Polyribonucleotide nucleotidyltransferase 1, mitochondrial (PNPT1) in Homo sapiens (entries 1 to 232 of 929)

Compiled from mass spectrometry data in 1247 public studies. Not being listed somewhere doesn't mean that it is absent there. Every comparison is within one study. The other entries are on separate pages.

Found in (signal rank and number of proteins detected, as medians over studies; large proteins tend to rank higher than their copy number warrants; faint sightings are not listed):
• prostate tumor orthograft (Homo sapiens with Mus musculus)  no. 150 of 3000 (1 study)
• RC-K8 cells  no. 270 of 7800 (1 study)
• SNU-C5 cells (Homo sapiens with Escherichia coli)  no. 380 of 9100 (1 study)
• SNU-C5 cells  no. 360 of 8000 (1 study)
• KYSE-270 cells  no. 370 of 8300 (1 study)
• NALM-6 cells  no. 370 of 8100 (1 study)
• SK-BR-3 cells  no. 310 of 5600 (3 studies, 270 to 2900)
• cervical squamous cell carcinoma cells  no. 340 of 6300 (1 study)
• THP-1 macrophages (Homo sapiens with Vaccinia virus)  no. 370 of 7200 (1 study)
• cultured breast cell line  no. 360 of 6900 (1 study)
• NCI-H23 cells  no. 330 of 5400 (2 studies, 99 to 560)
• 1411H cells  no. 210 of 2100 (1 study)
• N/TERT-1 keratinocytes  no. 380 of 6900 (1 study)
• GP2d cells  no. 370 of 6200 (1 study)
• SF188 cells  no. 250 of 2800 (1 study)
• D283 Med cells  no. 480 of 9600 (1 study)
• SU.86.86 cells  no. 450 of 7900 (1 study)
• VM-Cub-1 cells  no. 250 of 2400 (1 study)
• proximal tubular epithelial cells  no. 400 of 6400 (1 study)
• NCI-H929 cells  no. 470 of 8500 (1 study)
• RH36 cells  no. 340 of 4300 (1 study)
• lymphoma cell lines  no. 530 of 9100 (1 study)
• Huh7 cells (Homo sapiens with MERS coronavirus)  no. 470 of 6900 (1 study)
• HaCaT cells (Homo sapiens with Human alphaherpesvirus 1)  no. 430 of 5800 (1 study)
• osteosarcoma cells  no. 500 of 7100 (1 study)
• Caco-2 cells (Homo sapiens with Severe acute respiratory syndrome coronavirus 2)  no. 420 of 5100 (4 studies, 360 to 670)
• Hep3B2.1-7 cells  no. 490 of 6600 (1 study)
• urothelial tumor cells  no. 370 of 3700 (1 study)
• mammary xenograft tumor (Homo sapiens with Mus musculus)  no. 550 of 8100 (1 study)
• urothelial tumoroids  no. 380 of 3800 (1 study)
• ovarian clear cell carcinoma cells  no. 480 of 6100 (1 study)
• OCI-Ly1 cells  no. 560 of 7900 (1 study)
• Panc 10.05 cells  no. 470 of 5500 (1 study)
• cultured cancer cells  no. 580 of 8300 (1 study)
• OMM2.3 cells  no. 370 of 3300 (1 study)
• A549-hACE2 cells (Homo sapiens with Severe acute respiratory syndrome coronavirus 2)  no. 550 of 6700 (1 study)
• MD55A3 cells  no. 580 of 7700 (1 study)
• MDA-MB-435 cells  no. 300 of 2000 (1 study)
• Flp-In T-REx 293 cells  no. 620 of 8300 (1 study)
• A549-hACE2 cells  no. 570 of 6700 (1 study)
• 293T cells (Homo sapiens with Severe acute respiratory syndrome coronavirus 2)  no. 600 of 7600 (1 study)
• GSC456 glioblastoma stem cells  no. 590 of 7000 (1 study)
• pericytes  no. 570 of 6500 (1 study)
• HFFF2 cells (Homo sapiens with Human betaherpesvirus 5)  no. 580 of 6800 (1 study)
• A549 cells (Homo sapiens with Human adenovirus C serotype 5)  no. 540 of 5600 (1 study)
• KMS-34 cells  no. 490 of 4700 (1 study)
• LNCaP AI cells  no. 590 of 6700 (1 study)
• SW1463 cells  no. 680 of 8600 (1 study)
• fibroblasts (Homo sapiens with Human betaherpesvirus 5)  no. 610 of 6900 (1 study)
• SW1710 cells  no. 370 of 2500 (1 study)
• CHP-212 cells  no. 330 of 1900 (1 study)
• astrocytes (Homo sapiens with Human immunodeficiency virus 1 with Severe acute respiratory syndrome coronavirus 2)  no. 560 of 5600 (1 study)
• astrocytes (Homo sapiens with Severe acute respiratory syndrome coronavirus 2)  no. 560 of 5600 (1 study)
• KBM-7 cells  no. 660 of 7500 (1 study)
• TEX cells  no. 620 of 6800 (1 study)
• embryoid bodies  no. 640 of 7200 (1 study)
• HFF-1 cells (Homo sapiens with Human betaherpesvirus 5)  no. 540 of 5100 (1 study)
• RD cells  no. 670 of 7700 (2 studies, 550 to 790)
• JJN-3 cells  no. 700 of 8400 (1 study)
• cancer cell lines  no. 640 of 6900 (2 studies, 450 to 830)
• testis  no. 580 of 5700 (1 study)
• PEO1 cells  no. 610 of 6300 (1 study)
• bladder cancer cell lines  no. 540 of 4900 (1 study)
• tumor pericytes  no. 580 of 5600 (1 study)
• acute myeloid leukemia cells  no. 510 of 4300 (1 study)
• low-grade serous ovarian carcinoma cell lines  no. 580 of 5500 (1 study)
• TT cells  no. 710 of 8100 (1 study)
• CHLA-266 cells  no. 420 of 2700 (1 study)
• stem cell-derived cerebral organoids  no. 600 of 5600 (1 study)
• MCF7 and T47D cells  no. 690 of 7400 (1 study)
• SK-MEL-28 cells  no. 680 of 7000 (2 studies, 410 to 950)
• LS1034 cells  no. 720 of 7900 (1 study)
• Calu-3 cells  no. 710 of 7400 (2 studies, 260 to 1200)
• MDA-MB-468 cells  no. 610 of 5600 (5 studies, 580 to 1800)
• RMG-1 cells  no. 410 of 2500 (1 study)
• LM3 cells  no. 600 of 5300 (1 study)
• dermal microvascular endothelial cells  no. 670 of 6700 (2 studies, 620 to 720)
• gastric cancer cell lines  no. 720 of 7500 (1 study)
• giant cell tumor of bone cells  no. 700 of 7000 (1 study)
• HBLAK cells  no. 410 of 2400 (1 study)
• THP-1 cells (Homo sapiens with Mycobacterium marinum)  no. 460 of 3100 (1 study)
• RPMI-8226 cells  no. 590 of 4900 (3 studies, 380 to 1500)
• K029A cells  no. 690 of 6600 (1 study)
• BT12 cells  no. 420 of 2400 (1 study)
• LS180 cells  no. 900 of 11000 (1 study)
• induced hepatocytes  no. 660 of 5900 (1 study)
• SeAx cells  no. 510 of 3500 (1 study)
• RKO cells  no. 630 of 5200 (9 studies, middle half 560 to 750)
• KM12L4a cells  no. 660 of 5600 (1 study)
• SW1990 cells  no. 740 of 7000 (1 study)
• UPMM3 cells  no. 500 of 3200 (1 study)
• right atrium  no. 640 of 5200 (2 studies, 530 to 760)
• 1321N1 cells  no. 920 of 11000 (1 study)
• SNU-423 cells  no. 720 of 6600 (1 study)
• HL-60 cells  no. 610 of 4600 (6 studies, 440 to 1300)
• A549 cells (Homo sapiens with Influenza A virus)  no. 760 of 7100 (4 studies, 410 to 1400)
• kidney tubules  no. 640 of 5000 (1 study)
• Huh7 cells (Homo sapiens with Severe acute respiratory syndrome coronavirus 2)  no. 700 of 5900 (2 studies, 690 to 700)
• HCCLM3 cells  no. 700 of 5800 (1 study)
• SUM159PT cells  no. 680 of 5600 (5 studies, 460 to 2200)
• SaOS-2 cells  no. 670 of 5400 (2 studies, 450 to 900)
• pericytes (Homo sapiens with Human immunodeficiency virus 1 with Severe acute respiratory syndrome coronavirus 2)  no. 740 of 6500 (1 study)
• pericytes (Homo sapiens with Severe acute respiratory syndrome coronavirus 2)  no. 740 of 6500 (1 study)
• Calu-3 cells (Homo sapiens with Severe acute respiratory syndrome coronavirus 2)  no. 800 of 7400 (4 studies, 340 to 1500)
• MDA-MB-231-LM2 cells  no. 700 of 5600 (1 study)
• 22Rv1 cells  no. 660 of 5100 (9 studies, middle half 540 to 840)
• PSN1 cells  no. 880 of 8900 (1 study)
• fibroblasts (Homo sapiens with human cytomegalovirus)  no. 770 of 6600 (1 study)
• embryonic stem cells  no. 800 of 7100 (6 studies, 510 to 1300)
• MEL202 R625G-DEG cells  no. 850 of 7900 (1 study)
• valve interstitial cells  no. 830 of 7600 (1 study)
• SW480 cells  no. 790 of 6700 (8 studies, middle half 720 to 890)
• Huh7 cells (Homo sapiens with SARS coronavirus)  no. 770 of 6500 (1 study)
• low-grade serous ovarian cancer cells  no. 560 of 3400 (1 study)
• T24 cells  no. 740 of 5700 (3 studies, 540 to 1300)
• A549 cells (Homo sapiens with Simian adenovirus Y25 with Severe acute respiratory syndrome coronavirus 2)  no. 780 of 6400 (1 study)
• SK-N-BE(2) cells  no. 790 of 6600 (2 studies, 740 to 840)
• lymphoblastoid cells  no. 590 of 3600 (2 studies, 540 to 640)
• SW620 cells  no. 800 of 6500 (5 studies, 680 to 1200)
• Kasumi-1 cells  no. 660 of 4500 (3 studies, 390 to 1000)
• prostate cancer cells  no. 670 of 4500 (4 studies, 280 to 1100)
• NCM460 cells  no. 370 of 1300 (1 study)
• kidney tubular epithelial cells  no. 960 of 9200 (1 study)
• naive pluripotent stem cells  no. 660 of 4300 (1 study)
• U1 cells (Homo sapiens with Human immunodeficiency virus 1)  no. 810 of 6400 (1 study)
• lung adenocarcinoma cells  no. 850 of 7100 (2 studies, 260 to 1400)
• colon organoids  no. 750 of 5400 (2 studies, 680 to 820)
• colon goblet cells  no. 840 of 6800 (1 study)
• MCF7-TR cells  no. 580 of 3100 (1 study)
• DLD-1 cells  no. 640 of 3800 (9 studies, middle half 500 to 1100)
• mammary epithelial and breast cancer cell lines  no. 690 of 4300 (1 study)
• 293T cells  no. 770 of 5400 (2 studies, 590 to 950)
• KG-1 cells  no. 830 of 6000 (1 study)
• KM12 cells  no. 790 of 5500 (2 studies, 700 to 890)
• Patu-T cells  no. 560 of 2800 (1 study)
• HFFF-TERT fibroblasts (Homo sapiens with Human betaherpesvirus 5)  no. 900 of 7000 (2 studies, 640 to 1200)
• HT-29 cells  no. 910 of 7100 (6 studies, 140 to 1400)
• DKFZ-BT40 cells  no. 820 of 5600 (1 study)
• LN-229 cells  no. 590 of 2900 (1 study)
• RD cells (Homo sapiens with Enterovirus A71)  no. 560 of 2600 (1 study)
• AMO-1 cells  no. 690 of 3900 (2 studies, 490 to 890)
• T-ALL cells  no. 950 of 7500 (1 study)
• HAP1 cells  no. 920 of 7000 (12 studies, middle half 660 to 1300)
• left atrium  no. 800 of 5300 (1 study)
• SK-N-BE(2) cells (Homo sapiens with Human alphaherpesvirus 3)  no. 830 of 5600 (1 study)
• NB1 cells  no. 1000 of 8300 (2 studies, 910 to 1100)
• NCI-H1568 cells  no. 960 of 7200 (1 study)
• UPMM2 cells  no. 620 of 3000 (1 study)
• NUGC-4 cells  no. 550 of 2300 (1 study)
• SW480 and SW620 cells  no. 690 of 3700 (1 study)
• HD-MB03 cells  no. 750 of 4300 (2 studies, 650 to 860)
• SIG-M5 cells  no. 880 of 5800 (1 study)
• THP-1 cells (Homo sapiens with Semliki Forest virus)  no. 810 of 4900 (1 study)
• VL-17A cells  no. 910 of 6100 (1 study)
• pancreatic neuroendocrine neoplasm  no. 970 of 7000 (1 study)
• KM12SM cells  no. 950 of 6700 (1 study)
• PNT1A cells  no. 850 of 5300 (1 study)
• HEK293A cells  no. 780 of 4400 (1 study)
• A549 cells  no. 940 of 6200 (30 studies, middle half 780 to 1200)
• Hs 578T cells  no. 890 of 5600 (2 studies, 720 to 1100)
• WM239A cells  no. 1000 of 7200 (1 study)
• SKOV3-IP1 cells  no. 950 of 6300 (1 study)
• SiHa cells (Homo sapiens with Human papillomavirus type 16)  no. 760 of 3900 (1 study)
• OKF6/TERT1 cells  no. 780 of 4100 (1 study)
• iPSC-derived cardiac cells  no. 1000 of 6800 (1 study)
• Huh1 cells  no. 930 of 5900 (2 studies, 520 to 1300)
• retinal pigment epithelium  no. 1000 of 7100 (1 study)
• kidney tubulointerstitium  no. 1000 of 6800 (1 study)
• HUVEC-CS cells  no. 940 of 5900 (1 study)
• H1299 cells  no. 1000 of 7300 (3 studies, 530 to 1300)
• MIA PaCa-2 cells  no. 880 of 5200 (12 studies, middle half 710 to 1100)
• SK-MEL-2 cells  no. 1000 of 6600 (1 study)
• urothelial cells (Homo sapiens with BK polyomavirus)  no. 1100 of 7500 (1 study)
• NCI-H660 cells  no. 1200 of 9500 (1 study)
• transplanted colon organoids  no. 850 of 4700 (1 study)
• skin tumor  no. 1000 of 6500 (1 study)
• JeKo-1 cells  no. 920 of 5500 (1 study)
• PLB-985 cells  no. 960 of 5900 (1 study)
• K562 cells  no. 960 of 5900 (24 studies, middle half 670 to 1200)
• endothelial cells  no. 830 of 4300 (1 study)
• HSMM-C3 cells  no. 810 of 4100 (1 study)
• A431/CCKBR cells  no. 750 of 3500 (1 study)
• H4 neuroglioma cells  no. 750 of 3500 (1 study)
• urothelial cells  no. 1100 of 7500 (1 study)
• U2OS cells  no. 890 of 4800 (20 studies, middle half 520 to 1100)
• NB4 cells  no. 900 of 4900 (2 studies, 820 to 970)
• MM6 cells  no. 990 of 5900 (1 study)
• A375 cells  no. 1000 of 6000 (13 studies, middle half 720 to 1300)
• synovial membrane  no. 1100 of 7000 (1 study)
• OVCAR-3 cells  no. 1100 of 7300 (3 studies, 1000 to 1400)
• 451Lu cells  no. 810 of 4000 (1 study)
• prefrontal cortex  no. 1200 of 8500 (1 study)
• OPM-2 cells  no. 1200 of 8100 (1 study)
• CD34+ hematopoietic stem/progenitor cells  no. 1100 of 7000 (1 study)
• PC-3 and PC-3M cells  no. 670 of 2600 (1 study)
• MelJuSo cells  no. 930 of 5000 (2 studies, 780 to 1100)
• A549 cells (Homo sapiens with Influenza B virus)  no. 960 of 5300 (1 study)
• HMC3 cells  no. 1200 of 8100 (2 studies, 1100 to 1300)
• PC-3 cells  no. 1000 of 5800 (10 studies, middle half 560 to 1300)
• pancreatic cancer cells  no. 1000 of 6300 (3 studies, 220 to 1100)
• 92-1 cells  no. 720 of 2900 (1 study)
• DU145 cells  no. 1000 of 6200 (2 studies, 820 to 1300)
• lung microvascular endothelial cells  no. 900 of 4600 (1 study)
• mesenchymal stem cells  no. 1000 of 6300 (3 studies, 1000 to 1800)
• T-REx-293 cells  no. 1100 of 7100 (2 studies, 1100 to 1200)
• SKM-1 cells  no. 1000 of 6000 (1 study)
• A673 cells  no. 1000 of 5900 (2 studies, 670 to 1400)
• choroid plexus organoids  no. 1100 of 6300 (1 study)
• H460 cells  no. 920 of 4800 (2 studies, 820 to 1000)
• UM-UC-3 cells  no. 860 of 4100 (2 studies, 740 to 990)
• iPSC-derived cardioids  no. 900 of 4600 (1 study)
• MKN45 cells  no. 660 of 2400 (1 study)
• RT-112 cells  no. 680 of 2600 (1 study)
• MV4-11 cells  no. 1100 of 6300 (6 studies, 870 to 2000)
• LUHMES cells  no. 920 of 4700 (2 studies, 770 to 1100)
• SCaBER cells  no. 990 of 5400 (1 study)
• OECM-1 cells  no. 1100 of 6700 (1 study)
• SD-1 cells  no. 1000 of 5700 (1 study)
• hTERT RPE-1 cells  no. 1100 of 7100 (3 studies, 820 to 3000)
• OV231 cells  no. 1100 of 7200 (1 study)
• AsPC-1 cells  no. 860 of 4000 (3 studies, 850 to 960)
• LP-1 cells  no. 1200 of 8100 (1 study)
• iPSC-derived neural cells  no. 1200 of 8300 (1 study)
• white matter  no. 1100 of 6900 (1 study)
• SCC13 cells  no. 900 of 4400 (1 study)
• HepG2 cells  no. 1000 of 5800 (21 studies, middle half 760 to 1300)
• A2780 cells  no. 1100 of 6100 (4 studies, 860 to 1400)
• occipital artery  no. 890 of 4200 (1 study)
• HepAD38 cells  no. 910 of 4400 (1 study)
• HEL92.1.7 cells  no. 1000 of 5800 (1 study)
• HCT-15 cells  no. 1000 of 5400 (1 study)
• ME-1 cells  no. 1000 of 5800 (1 study)